== TG 16:0_18:0_22:5 ==

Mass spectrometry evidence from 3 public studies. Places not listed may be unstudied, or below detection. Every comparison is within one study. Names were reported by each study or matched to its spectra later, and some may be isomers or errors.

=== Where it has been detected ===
  U2OS cells (Homo sapiens)	1 study
  testis (Mus musculus)	1 study

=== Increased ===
  human U2OS osteosarcoma cells expressing Dmr-PERK; dimerizer (8 h) vs untreated: 2.3× (n=3)
  human U2OS osteosarcoma cells expressing Dmr-PERK; dimerizer (24 h) vs untreated: 5× (n=3)

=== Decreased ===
  plasma of wild male Mozambique tilapia; pansteatitis-affected vs healthy, in males: 1.6× (n=13)
  testis of 8-10 week old male C57BL/6J mice; Fads2 knockout vs wild type: 31× (n=3)